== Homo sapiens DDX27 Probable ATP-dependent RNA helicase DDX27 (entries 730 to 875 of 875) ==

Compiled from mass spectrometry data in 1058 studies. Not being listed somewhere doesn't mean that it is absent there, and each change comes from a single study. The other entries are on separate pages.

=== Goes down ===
14 days on 2D polystyrene vs day 0 [CD34-positive hematopoietic stem cells from mobilized peripheral blood of healthy donors, expanded in vitro]: 2.4-fold (n=4)
14 days on 3D PDMS scaffolds vs day 0 [CD34-positive hematopoietic stem cells from mobilized peripheral blood of healthy donors, expanded in vitro]: 2.7-fold (n=4)
day 12 of hepatogenic differentiation vs day 0 undifferentiated [human induced pluripotent stem cells undergoing hepatogenic differentiation]: 3.5-fold (n=4)
day 12 of HC3X differentiation vs day 0 undifferentiated [human induced pluripotent stem cells undergoing hepatogenic differentiation]: 2.2-fold (n=4)
MVA infection (8 h) vs mock-infected [human HFFF-TERT telomerase-immortalised foreskin fibroblasts]: 1.4-fold (n=2)
MVA infection (12 h) vs mock-infected [human HFFF-TERT telomerase-immortalised foreskin fibroblasts]: 2-fold (n=2)
MVA infection (18 h) vs mock-infected [human HFFF-TERT telomerase-immortalised foreskin fibroblasts]: 2.3-fold (n=2)
ionizing radiation-induced senescence vs proliferating cells [human hTERT RPE-1 retinal pigment epithelial cells]: 1.8-fold (n=4)
day 7 vs day 0 of differentiation [human imBMEP-A immortalized bone marrow erythroid progenitor cells]: 7.4-fold (n=8)
Ngn2-induced neurons (18 days) vs hiPSCs [human hiPSC-derived Ngn2-induced neurons vs human hiPSCs]: 1.8-fold (n=2)
day 1 vs day 0 of neuronal differentiation [H9 human embryonic stem cells differentiating into induced neurons by NGN2 induction]: 1.8-fold (n=2)
day 2 vs day 0 of neuronal differentiation [H9 human embryonic stem cells differentiating into induced neurons by NGN2 induction]: 2-fold (n=2)
day 4 vs day 0 of neuronal differentiation [H9 human embryonic stem cells differentiating into induced neurons by NGN2 induction]: 2.2-fold (n=2)
day 6 vs day 0 of neuronal differentiation [H9 human embryonic stem cells differentiating into induced neurons by NGN2 induction]: 2.7-fold (n=2); this study has 3 more such comparisons
9 days of differentiation vs undifferentiated iPSCs [human iPSC-derived NGN2-induced glial-free excitatory neurons (igNeurons) differentiated from iPSCs]: 2.9-fold (n=3)
day 40 neurons vs undifferentiated iPSCs [human iPSC-derived NGN2-induced glial-free excitatory neurons (igNeurons) differentiated from iPSCs]: 5.2-fold (n=3)
day 7 of neuronal induction vs undifferentiated iPSCs [human iPSC-derived cells carrying doxycycline-inducible NGN2, cultured feeder-free]: 3.3-fold (n=3)
day 14 of neuronal induction vs undifferentiated iPSCs [human iPSC-derived cells carrying doxycycline-inducible NGN2, cultured feeder-free]: 3.1-fold (n=3)
day 60 vs day 5 of maturation, wild type [human iPSC-derived cardiomyocytes]: 3.3-fold (n=3)
day 60 vs day 5 of maturation, cTnC D65A mutant [human iPSC-derived cardiomyocytes]: 2.9-fold (n=3)
iPSC-derived endothelial cells (day 21) vs undifferentiated iPSCs [human iPSC-derived endothelial cells vs human induced pluripotent stem cells]: 2.8-fold (n=3)
day 17 of differentiation vs day 0 [human induced pluripotent stem cells differentiated into keratinocytes in culture]: 2.8-fold (n=5)
day 7 of neuronal differentiation vs undifferentiated iPSCs [human KOLF2.1J iPSCs differentiated into neurons in culture]: 2.2-fold (n=5)
day 10 of neuronal differentiation vs undifferentiated iPSCs [human KOLF2.1J iPSCs differentiated into neurons in culture]: 3.9-fold (n=5)
day 14 of neuronal differentiation vs undifferentiated iPSCs [human KOLF2.1J iPSCs differentiated into neurons in culture]: 4.9-fold (n=5)
day 21 of neuronal differentiation vs undifferentiated iPSCs [human KOLF2.1J iPSCs differentiated into neurons in culture]: 5.2-fold (n=5)
day 28 of neuronal differentiation vs undifferentiated iPSCs [human KOLF2.1J iPSCs differentiated into neurons in culture]: 5.9-fold (n=5)
day 5 vs day 0 of doxycycline-induced NGN3 differentiation [human NGN3-inducible iPSC-derived neurons (NGN3m line) differentiated in culture]: 1.5-fold (n=3)
day 21 of differentiation vs day 0 iPSCs [human Ff-I01 iPSCs differentiated into hepatocyte-like cells in 2D culture]: 1.5-fold (n=3)
ATP6V1E1 knockdown vs non-targeting control [lysosomes isolated by Lyso-IP from human K562 CRISPRi cells (total lysosomal extract)]: 1.9-fold (n=3)
LNCaP prostate cancer cells vs benign RWPE-1 cells, both in MEM [human LNCaP prostate cancer cells vs human RWPE-1 benign prostate epithelial cells]: 4.1-fold (n=3)
10 nM R1881 vs ethanol vehicle [human LNCaP cells grown in charcoal-stripped serum medium]: 1.6-fold (n=3)
day 15 of differentiation vs day 0, wild type [human LUHMES cells differentiated towards neurons in culture]: 4.9-fold (n=3)
TGF-β1 (10 days) vs untreated [human MCF10A cells]: 1.4-fold (n=2)
tamoxifen-resistant (TAMR) vs parental, both serum-starved and unstimulated [human MCF7 breast cancer cells]: 1.8-fold (n=3)
palbociclib (7 days) vs DMSO, in serum-containing medium [human MDA-MB-231 breast cancer cells]: 2.4-fold (n=2)
palbociclib (7 days) vs DMSO, serum-free medium for the last 24 h [human MDA-MB-231 breast cancer cells]: 1.9-fold (n=3)
actinomycin D (18 h) vs untreated [human MDA-MB-231 breast cancer cells]: 4.9-fold (n=5)
BMH-21 (18 h) vs untreated [human MDA-MB-231 breast cancer cells]: 3.6-fold (n=5)
MDA-MB-231 triple-negative breast cancer cells vs non-tumorigenic MCF-10A cells [human MDA-MB-231 breast cancer cells vs human MCF-10A breast epithelial cells]: 1.7-fold (n=9)
radioresistant vs parental (radiosensitive) [human MDA-MB-231 triple-negative breast cancer cells]: 2.1-fold (n=3)
IGF1 supplementation vs none, day 9 of differentiation [primary human myotubes differentiated in culture from skeletal muscle myoblasts in serum-free medium]: 1.7-fold (n=4)
neural progenitor cells vs pluripotent stem cells [neural progenitor cells differentiated from human induced pluripotent stem cells vs human induced pluripotent stem cells]: 1.9-fold (n=6)
day 21 neural stem cells vs day 0 iPSCs [3D neural stem cell spheroids derived from human SBAD2 iPSCs by neural induction vs human SBAD2 induced pluripotent stem cells]: 4.6-fold (n=5)
wheldone (1 µM, 24 h) vs DMSO [human OV231 ovarian cancer cells]: 1.7-fold (n=3)
500 nM brequinar (24 h) vs DMSO [human PaTu-8902 pancreatic cancer cells]: 1.4-fold (n=3)
5 uM brequinar (24 h) vs DMSO [human PaTu-8902 pancreatic cancer cells]: 2-fold (n=3)
500 nM brequinar (7 days) vs DMSO [human PaTu-8902 pancreatic cancer cells]: 2.2-fold (n=3)
5 uM brequinar (7 days) vs DMSO [human PaTu-8902 pancreatic cancer cells]: 2.8-fold (n=3)
5 uM brequinar (24 h) vs DMSO [human PaTu-8988T pancreatic cancer cells]: 2.4-fold (n=3)
PC3 prostate cancer cells vs benign RWPE-1 cells, both in MEM [human PC3 prostate cancer cells vs human RWPE-1 benign prostate epithelial cells]: 3.3-fold (n=3)
ZNF217 knockout vs wild type [human RC-K8 lymphoma cell clones]: 1.4-fold (n=4)
day 3 vs day 0 of neuronal induction, 2D culture [human ReNcell neural stem cells differentiated into neurons]: 1.4-fold (n=2)
day 8 vs day 0 of neuronal induction, 2D culture [human ReNcell neural stem cells differentiated into neurons]: 1.8-fold (n=2)
day 18 vs day 0 of neuronal induction, 2D culture [human ReNcell neural stem cells differentiated into neurons]: 1.8-fold (n=2)
day 3 vs day 0 of neuronal induction, 3D culture [human ReNcell neural stem cells differentiated into neurons]: 1.5-fold (n=2); this study has 2 more such comparisons
6 h recovery vs no recovery after 1.75 mM formaldehyde, wild type [DNA-cross-linked proteins purified (PxP) from human RPE1 cells]: 7.4-fold (n=3)
differentiated vs undifferentiated, wild type [human SH-SY5Y neuroblastoma cells]: 1.6-fold (n=3)
retinoic acid in 10% FBS for 6 days vs undifferentiated [human SH-SY5Y neuroblastoma cells]: 1.6-fold (n=3)
retinoic acid in 3% FBS for 6 days vs undifferentiated [human SH-SY5Y neuroblastoma cells]: 1.7-fold (n=3)
retinoic acid then retinoic acid plus TPA in 3% FBS for 6 days vs undifferentiated [human SH-SY5Y neuroblastoma cells]: 1.8-fold (n=3)
8 days vs 0 min of differentiation [human pluripotent stem cells differentiating into cerebral organoids]: 1.4-fold (n=4)
oxaliplatin vs untreated, both with OGT knockdown [human SW620 colorectal cancer cells]: quantified only in siOGT (n=3)
PMA-differentiated M0 macrophages vs undifferentiated THP-1 monocytes [PMA-differentiated human THP-1 macrophages vs human THP-1 cells]: 1.5-fold (n=3)
DON vs untreated [human U1 promonocytic cells latently infected with HIV-1]: 1.7-fold (n=3)
DON plus prostratin vs untreated [human U1 promonocytic cells latently infected with HIV-1]: 1.8-fold (n=3)
DON vs untreated [human U937 promonocytic cells]: 2.1-fold (n=3)
DON plus prostratin vs untreated [human U937 promonocytic cells]: 2.2-fold (n=3)

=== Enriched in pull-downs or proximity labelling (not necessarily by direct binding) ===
p62 pull-down vs IgG control, untreated cells [anti-p62 immunoprecipitates from human A549 cells vs IgG control immunoprecipitates from human A549 cells]: 3.3-fold (n=4)
anti-SND1 pull-down vs IgG, uninfected cells [co-immunoprecipitations from human A549-ACE2 cells]: 2.7-fold (n=2)
TCL1A antibody pull-down vs IgG isotype control [immunoprecipitates from human chronic lymphocytic leukemia cells vs immunoprecipitates from human B-cell lysates]: quantified only in CLL TCL1A IP (n=3)
mutant GFP-ELOF1 pull-down vs GFP alone, after UV [GFP pull-downs from chromatin-enriched fractions of human cells]: quantified only in ELOF1 mutant UV (n=4)
GFP-TAF2-IDR pull-down vs control pull-down [anti-GFP pull-downs from human cultured cells]: 4.6-fold (n=4)
45S rRNA FISH+ labeling vs control [streptavidin pull-downs of biotinylated proteins from fixed human cultured cells]: 4.6-fold (n=3)
guanidine-extracted ECM-enriched fraction vs tissue lysis buffer soluble fraction [engineered vascular tissues (fibrin-based 3D hydrogels) from primary human aortic smooth muscle cells, deglycosylated]: 6.8-fold (n=7)
ADAR1 p150 wild-type bait vs GFP control bait, no interferon [tagged-bait pull-downs from human Flp-In T-REx 293 cells]: 6.7-fold (n=2)
ADAR1 p110 wild-type bait vs GFP control bait, interferon treated [tagged-bait pull-downs from human Flp-In T-REx 293 cells]: 14-fold (n=3)
ADAR1 p150 wild-type bait vs GFP control bait, interferon treated [tagged-bait pull-downs from human Flp-In T-REx 293 cells]: 7-fold (n=3)
BirA-ADAR1 p110 vs BirA-GFP, untreated [BioID proximity-labeling pull-downs from human Flp-In T-REx 293 cells]: 2.2-fold (n=3)
BirA-ADAR1 p110 EAA mutant vs BirA-GFP, untreated [BioID proximity-labeling pull-downs from human Flp-In T-REx 293 cells]: 2.1-fold (n=3)
BirA-ADAR1 p110 EAA mutant vs BirA-GFP, both interferon alpha 2a treated [BioID proximity-labeling pull-downs from human Flp-In T-REx 293 cells]: 2.6-fold (n=3)
SRBD1-HA pull-down vs parental cells without HA tag [anti-HA pull-downs from formaldehyde-crosslinked human HAP1 cells]: 2.8-fold (n=4)
UTP4-GFP pull-down vs control [anti-GFP pull-downs from human HCT116 cells]: 5.3-fold (n=3)
TSR1-GFP pull-down vs untagged control [anti-GFP pull-downs from human HCT116 cells]: 2.4-fold (n=3)
PES1-GFP pull-down vs untagged control [anti-GFP pull-downs from human HCT116 cells]: 5-fold (n=5)
GTPBP4-GFP pull-down vs untagged control [GFP-trap pull-downs from human HCT116 cells]: 3-fold (n=3)
ZCCHC4-GFP pull-down vs GFP alone [anti-GFP pull-downs from human HEK293 cells expressing ZCCHC4-GFP vs anti-GFP pull-downs from human HEK293 cells expressing GFP]: 4.4-fold (n=6)
G73,74A FUBI-eS30-StHA pull-down vs HASt-GFP pull-down [StrepTactin pull-downs from human HEK293 Flp-In T-REx cells]: quantified only in G73,74A mutant (n=3)
full-length RNPS1-UltraID vs NLS-UltraID control [streptavidin pull-downs of biotinylated proteins from human HEK293 Flp-In T-REx cells expressing Myc-UltraID constructs]: 4.6-fold (n=4)
EHMT2-BirA*Flag pull-down vs BirA*Flag alone [streptavidin pull-downs from human HEK293 cells]: 4.1-fold (n=3)
APEX2-ULK1 vs APEX2 alone, both with FIP200 siRNA [APEX2 proximity-labelling streptavidin pull-downs from human HEK293 Flp-In T-REx cells]: 2.4-fold (n=3)
RIPK2-miniTurbo pull-down vs GFP-miniTurbo, both DMSO [streptavidin pull-downs of miniTurbo proximity labelling in human Flp-In T-REx 293 cells]: 2.1-fold (n=3)
K57A-Rlig1 pull-down vs bead control, menadione-treated cells [pull-downs with recombinant K57A-Rlig1 from lysates of human HEK293 Rlig1-knockout cells vs pull-downs with beads alone from lysates of human HEK293 Rlig1-knockout cells]: 3-fold (n=3)
Flag-GNL3 pull-down vs Flag vector control pull-down [anti-Flag pull-downs from human HEK293 cells stably expressing Flag vector or Flag-GNL3]: quantified only in Flag-GNL3 (n=3)
3xFLAG-PDCD11 pull-down vs empty FLAG vector, with non-targeting siRNA [anti-FLAG pull-downs from human HEK293T cells]: quantified only in PDCD11 siCTRL (n=3)
3xFLAG-RRP1B pull-down vs empty FLAG vector, with non-targeting siRNA [anti-FLAG pull-downs from human HEK293T cells]: quantified only in RRP1B siCTRL (n=3)
ZBTB11-GFP pull-down vs GFP alone [anti-GFP chromatin pull-downs from human HEK293T cells with doxycycline-induced GFP-tagged protein]: quantified only in ZBTB11-GFP (n=2)
ZBTB7A-GFP pull-down vs GFP alone [anti-GFP chromatin pull-downs from human HEK293T cells with doxycycline-induced GFP-tagged protein]: quantified only in ZBTB7A-GFP (n=2)
CEP70 CC1-2 fragment pull-down vs RAF1 control pull-down [anti-FLAG pull-downs from human HEK293T cells transfected with N-terminal Strep-Flag-tagged constructs]: 52-fold (n=6)
FLAG-SpCas9 wild type pull-down vs FLAG empty vector [anti-FLAG pull-downs from human HEK293T cells]: 12-fold (n=3)
FLAG-SpCas9 EAAE mutant pull-down vs FLAG empty vector [anti-FLAG pull-downs from human HEK293T cells]: 5.6-fold (n=2)
anti-DCAF1 pull-down vs IgG pull-down, VPR08 (150)-treated cells [immunoprecipitates from human JJN3 myeloma cells]: 4.6-fold (n=3)
anti-DCAF1 pull-down vs IgG pull-down, VPR08 (300)-treated cells [immunoprecipitates from human JJN3 myeloma cells]: 5.6-fold (n=3)
ERα BAR vs no-primary-antibody control [BAR pull-downs from human MCF7 cells]: 2.2-fold (n=3)
ERα pull-down vs IgG, both DMSO-treated [RIME pull-downs from human MCF-7 cells]: 2.5-fold (n=4)
ERα pull-down vs IgG, both dTRIM24-treated [RIME pull-downs from human MCF-7 cells]: 3.2-fold (n=4)
anti-ER pull-down vs rabbit IgG, both DMSO-treated [RIME pull-downs from human MCF7 cells]: 4.7-fold (n=4)
anti-ER pull-down vs rabbit IgG, both Nutlin-treated [RIME pull-downs from human MCF7 cells]: 5.1-fold (n=4)
His6-Max pull-down vs His6-GFP control pull-down [His6-tagged bait pull-downs on m-IMAC columns from human MCF-7 cell lysate]: 2.9-fold (n=3, technical repeats)
SRSF7-GFP pull-down vs GFP alone, both with DMSO-free untreated cells [anti-GFP pull-downs from human MDA-MB-231 cells expressing SRSF7-GFP vs anti-GFP pull-downs from human MDA-MB-231 cells expressing GFP]: 5.6-fold (n=4)
STAT1-TurboID vs TurboID-GFP, both with IFN-α2 for 20 min [streptavidin pull-downs of biotinylated proteins from human MRC-5/hTERT lung fibroblasts expressing TurboID fusions]: quantified only in STAT1 20 min (n=3)
GFP-FAM111A wild type with doxycycline vs no doxycycline [GFP-Trap pull-downs from human U2OS cells with doxycycline-inducible GFP-FAM111 constructs]: 32-fold (n=3)
surface-biotinylated capture vs control capture, hypoxia [streptavidin pull-downs from human U87MG glioma cells]: quantified only in Surface hypoxia (n=3)
endocytosed biotinylated capture vs control capture, hypoxia [streptavidin pull-downs from human U87MG glioma cells]: quantified only in Endocytosed hypoxia (n=3)

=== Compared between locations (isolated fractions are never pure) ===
embryonal carcinoma cells vs foreskin fibroblasts [Homo sapiens]: 15-fold higher (n=3)
late vs early endosomes, infected without amphotericin B [Homo sapiens A549 cells]: 1.6-fold lower (n=3)
immune-enriched vs tumor-enriched cellular neighborhood [archival FFPE triple-negative breast cancer tissue, laser-microdissected cellular neighborhoods]: 1.9-fold lower (n=4)
CAF secretome vs colorectal cancer cell secretome [Homo sapiens culture medium]: 1.4-fold lower (n=9)
cancer-associated fibroblasts vs cancer cell lines [Homo sapiens]: 2.2-fold lower (n=3)
nucleus vs cytosol, resting cells [Homo sapiens CD4+ T cells]: 7.7-fold higher (n=3)
isolated cerebral vessels vs bulk cortical tissue [cortical brain tissue of healthy adult humans]: 14-fold higher (n=4)
nucleus vs cytoplasm in mock-infected cells [Homo sapiens cultured cells]: 320-fold higher (n=4)
embryonic stem cells vs foreskin fibroblasts [Homo sapiens]: 2.9-fold higher (n=3)
FOXJ1-positive vs FOXJ1-negative epithelium [laser-microdissected epithelial cells from human fallopian tube lesions and high-grade serous carcinoma]: 2-fold lower (n=25)
fibroblasts vs iPSCs [Homo sapiens]: 1.9-fold lower (n=3)
foreskin fibroblasts vs HS980 embryonic stem cells [Homo sapiens]: 1.3-fold lower (n=3)
nuclear fraction vs cytoplasmic fraction [Homo sapiens HEK293F cells]: 23-fold higher (n=4)
microsomes vs cell lysate [human HEK293T cells expressing cleavable epitope-tagged REEP5]: 2.3-fold higher (n=3)
HLE cells vs PH5CH hepatocytes [Homo sapiens]: 1.6-fold higher (n=3)
HUVECs vs iPSCs [Homo sapiens]: 4-fold lower (n=3)
neurites vs somata, wild-type ZNF804A [Homo sapiens iPSC-derived cortical neurons]: 3.2-fold lower (n=5)
KURAMOCHI vs OVSAHO cells [Homo sapiens]: 2.3-fold lower (n=6)
KURAMOCHI vs NIHOVCAR3 cells [Homo sapiens]: 1.8-fold lower (n=6)
MoVes vs small EVs [extracellular vesicles from human MDA-MB-231 breast cancer cells]: 3.5-fold lower (n=3)
nucleus vs whole cell input [human neural stem cells]: 3.2-fold higher (n=4)
nucleus vs cytosol [human neural stem cells]: 5.2-fold higher (n=4)
hSYN1::dTomato+ neurons vs SOX2::EGFP+ progenitors at day 40 [Homo sapiens]: 1.6-fold lower (n=3)
hSYN1::dTomato+ neurons vs SOX2::EGFP+ progenitors at day 60 [Homo sapiens]: 1.3-fold lower (n=3)
islets vs exocrine tissue, non-pregnant [Homo sapiens]: 1.5-fold lower (n=6)
RKO cells vs iPSCs [Homo sapiens]: 1.4-fold lower (n=3)
SCC-25 cells vs HSC-6 cells [Homo sapiens]: 2.4-fold lower (n=3)

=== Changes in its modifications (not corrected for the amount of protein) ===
K603 ubiquitination (GlyGly-Lys) (Q96GQ7): SARS-CoV-2 infection (24 h) vs mock [human A549-ACE2 cells]: 2-fold higher (n=4)
S23 phosphorylation (Q96GQ7): 500 nM HSND80 (4 h) vs DMSO [human MDA-MB-231 breast cancer cells]: 3.6-fold higher (n=4)
S23 and/or S25 phosphorylation (Q96GQ7): CT45 siRNA vs control siRNA, untreated [human 59M ovarian cancer cells]: 1.9-fold lower (n=4)
S25 phosphorylation (Q96GQ7): 500 nM HSND80 (4 h) vs DMSO [human MDA-MB-231 breast cancer cells]: 3.6-fold higher (n=4)
S48 phosphorylation (Q96GQ7): vvDD-IL2 vaccinia virus infection vs mock [human PANC-1 pancreatic carcinoma cells]: 1.7-fold lower (n=4)